# PC O-46:6

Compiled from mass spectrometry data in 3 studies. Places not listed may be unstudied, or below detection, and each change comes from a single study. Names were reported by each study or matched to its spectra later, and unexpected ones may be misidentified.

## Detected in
HEK293 cells (Homo sapiens)	1 study
blood (Homo sapiens)	1 study
small intestine (Mus musculus)	1 study
blood plasma (Mus musculus)	1 study